## Proteins co-purifying with FLAG-tagged tyrosyl-tRNA synthetase (YARS1) from human HEK293T cells

Tyrosyl-tRNA synthetase (YARS1) attaches tyrosine to its tRNA for protein synthesis, and dominant mutations in it cause a form of Charcot-Marie-Tooth peripheral neuropathy. To find its binding partners, human kidney-derived cells were transiently transfected with FLAG-tagged YARS1, and the tagged protein was captured on anti-FLAG beads. These pull-downs were compared with pull-downs from cells transfected with the FLAG tag alone.

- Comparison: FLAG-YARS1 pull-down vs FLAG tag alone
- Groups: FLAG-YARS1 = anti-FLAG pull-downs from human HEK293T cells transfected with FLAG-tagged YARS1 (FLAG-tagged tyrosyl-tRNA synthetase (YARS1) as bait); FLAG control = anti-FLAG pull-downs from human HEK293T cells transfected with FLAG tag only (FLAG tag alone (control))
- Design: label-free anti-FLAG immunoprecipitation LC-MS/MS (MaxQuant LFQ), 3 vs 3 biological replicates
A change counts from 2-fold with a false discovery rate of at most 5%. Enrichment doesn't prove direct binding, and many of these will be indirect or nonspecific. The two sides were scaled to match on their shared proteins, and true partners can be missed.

Of 571 proteins tested, 159 were enriched.

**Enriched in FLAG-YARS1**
CBX3: 74×, 3/3 agree, q=5e-07; PRDX1: 35×, 3/3 agree, q=5e-07; IMPDH2: 31×, 3/3 agree, q=5e-07; TUBB4B/TUBB4A: 24×, 3/3 agree, q=0.0001; CCT2: 22×, 3/3 agree, q=4e-05; CCT4: 15×, 3/3 agree, q=3e-06; CCT5: 15×, 3/3 agree, q=8e-06; HSPH1: 14×, 3/3 agree, q=1e-05; CCT6A: 14×, 3/3 agree, q=2e-05; AHCY: 14×, 3/3 agree, q=1e-05; HSPA9: 13×, 3/3 agree, q=6e-06; CFL1: 12×, 3/3 agree, q=0.0002; KHSRP: 12×, 3/3 agree, q=2e-05; DNAJA1: 11×, 3/3 agree, q=4e-06; MYCBP2: 10×, 3/3 agree, q=0.0002; CCT8: 10×, 3/3 agree, q=4e-06; TUBA1A/TUBA1B/TUBA4A/…: 9.9×, 3/3 agree, q=0.0002; PKM: 9.9×, 3/3 agree, q=0.001; PRDX4: 9.5×, 3/3 agree, q=0.002; CCT3: 8.8×, 3/3 agree, q=2e-05; EEF1A1/EEF1A1P5/EEF1A2: 8.4×, 3/3 agree, q=0.0003.
FASN: 8.3×, 3/3 agree, q=0.003; XRCC6: 8.3×, 3/3 agree, q=6e-05; CCT7: 8.1×, 3/3 agree, q=2e-05; TCP1: 7.8×, 3/3 agree, q=2e-05; XRCC5: 7.4×, 3/3 agree, q=2e-05; HSPA1B/HSPA1A: 7.2×, 3/3 agree, q=4e-06; EPRS1: 7.1×, 3/3 agree, q=0.002; HSP90AB1: 6.9×, 3/3 agree, q=0.005; EEF1D: 6.4×, 3/3 agree, q=0.0003; EEF2: 6.4×, 3/3 agree, q=3e-06; PTGES3: 6.2×, 3/3 agree, q=2e-05; DDB1: 6.2×, 3/3 agree, q=5e-05; FLNA: 6.1×, 3/3 agree, q=0.0007; DNAJA2: 5.9×, 3/3 agree, q=0.0001; HSPA8: 5×, 3/3 agree, q=2e-05; YWHAE: 5×, 3/3 agree, q=0.0001; RPLP2: 5×, 3/3 agree, q=0.0002; THOC3: 4.8×, 3/3 agree, q=0.0007; RBBP7: 4.4×, 3/3 agree, q=7e-05; TPM4: 4.4×, 3/3 agree, q=0.0001; RAD50: 4.3×, 3/3 agree, q=7e-05.
YWHAZ: 3.8×, 3/3 agree, q=0.002; LRRFIP1: 3.8×, 3/3 agree, q=0.005; RCC2: 3.7×, 3/3 agree, q=0.0005; TRIM28: 3.5×, 3/3 agree, q=0.004; HSPA5: 3.4×, 3/3 agree, q=0.0007; EEF1G: 3.3×, 3/3 agree, q=0.0007; EEF1B2: 3.3×, 3/3 agree, q=0.001; MAGOH/MAGOHB: 3.1×, 2/2 agree, q=0.008; ACTA1/ACTC1/ACTA2/…: 3×, 3/3 agree, q=0.004; HSPD1: 2.9×, 3/3 agree, q=0.002; USP15: 2.9×, 3/3 agree, q=0.003; PCBP1: 2.8×, 3/3 agree, q=0.004; RBBP4: 2.7×, 3/3 agree, q=0.001; HSD17B10: 2.7×, 3/3 agree, q=0.002; ACTB/ACTG1: 2.7×, 3/3 agree, q=0.001; SNRPN/SNRPB: 2.7×, 3/3 agree, q=0.0009; RUVBL2: 2.6×, 3/3 agree, q=0.008; LMNB1: 2.6×, 3/3 agree, q=0.02; TAB2: 2.6×, 3/3 agree, q=0.02; EXOSC8: 2.6×, 2/2 agree, q=0.02; GATAD2B: 2.6×, 3/3 agree, q=0.004.
TPM3: 2.6×, 3/3 agree, q=0.006; CAPZA1: 2.4×, 3/3 agree, q=0.003; CSTB: 2.3×, 3/3 agree, q=0.03; HNRNPF: 2.3×, 3/3 agree, q=0.002; MTREX: 2.3×, 2/2 agree, q=0.02; ROCK1: 2.3×, 3/3 agree, q=0.0008; RB1CC1: 2.2×, 3/3 agree, q=0.04; TPR: 2.2×, 3/3 agree, q=0.008; DYNLL1/DYNLL2: 2.2×, 3/3 agree, q=0.008; CNBP: 2.1×, 3/3 agree, q=0.02; RPL30: 2.1×, 3/3 agree, q=0.002; TAF4: 2.1×, 3/3 agree, q=0.005; NPM1: 2.1×, 3/3 agree, q=0.0005; MYL6: 2.1×, 3/3 agree, q=0.002.

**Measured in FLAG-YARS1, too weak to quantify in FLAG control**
YARS1: 3/3 replicates; TUFM: 3/3 replicates; PAICS: 3/3 replicates; CPVL: 3/3 replicates; NUDC: 3/3 replicates; FHL2: 3/3 replicates; ACLY: 3/3 replicates; VPS35: 3/3 replicates; DOCK7: 3/3 replicates; PFDN2: 3/3 replicates; CAD: 3/3 replicates; EIF5A2/EIF5A/EIF5AL1: 3/3 replicates; GART: 3/3 replicates; CSDE1: 3/3 replicates.
HPRT1: 3/3 replicates; PFAS: 3/3 replicates; DBN1: 3/3 replicates; PSMD10: 3/3 replicates; PSMC5: 3/3 replicates; PSMD2: 3/3 replicates; CPNE3: 3/3 replicates; PSMC1: 3/3 replicates; RANBP1: 3/3 replicates; PSMC4: 3/3 replicates; NME1: 3/3 replicates; MTHFD1: 3/3 replicates; DPP9: 3/3 replicates; CACYBP: 3/3 replicates.
NASP: 3/3 replicates; PSMC2: 3/3 replicates; PRDX3: 3/3 replicates; PRKDC: 3/3 replicates; DDX6: 3/3 replicates; PSMD1: 3/3 replicates; DHPS: 3/3 replicates; HSPA6/HSPA7: 3/3 replicates; ADSL: 3/3 replicates; RUVBL1: 3/3 replicates; SMC1A: 3/3 replicates; CBX5: 3/3 replicates; GMPS: 3/3 replicates; HSPA4: 3/3 replicates.
RANBP2: 3/3 replicates; CAPZB: 3/3 replicates; PPP2R2A: 3/3 replicates; PLS3: 3/3 replicates; SMC3: 3/3 replicates; MAPK1: 3/3 replicates; HUWE1: 3/3 replicates; FN3KRP: 3/3 replicates; PAF1: 3/3 replicates; GSPT1/GSPT2: 3/3 replicates; VARS1: 3/3 replicates; PSMD6: 3/3 replicates; CSTF1: 3/3 replicates; FLNB: 3/3 replicates.
MAT2A: 3/3 replicates; RNH1: 3/3 replicates; AHCYL1/AHCYL2: 3/3 replicates; TPT1: 3/3 replicates; SUPT16H: 3/3 replicates; PSMD13: 3/3 replicates; PSMA4: 3/3 replicates; MCMBP: 3/3 replicates; UBA1: 3/3 replicates; CBS: 3/3 replicates; KIF5B: 3/3 replicates; PDIA6: 3/3 replicates; CPOX: 3/3 replicates; PSMC3: 3/3 replicates.
DAZAP1: 3/3 replicates; ACTN4: 3/3 replicates; CDK4: 3/3 replicates; RNF2: 3/3 replicates; PPP2R1A: 3/3 replicates; RNF20: 3/3 replicates; SKP1: 3/3 replicates; ELOC: 3/3 replicates; NUDCD2: 3/3 replicates; VPS29: 3/3 replicates; PARK7: 3/3 replicates; MARCKSL1: 3/3 replicates.

Many enriched proteins are chaperones: all eight subunits of the CCT/TRiC chaperonin, prefoldin subunit 2, HSP70 family members, HSP90-beta, HSP105 and DNAJA1. Such chaperones commonly bind an overexpressed bait while it folds, so they need not be physiological partners. Actin regulators such as cofilin-1 and the CapZ alpha-1 subunit are also enriched, as is another aminoacyl-tRNA synthetase, the bifunctional glutamate/proline-tRNA ligase EPRS1.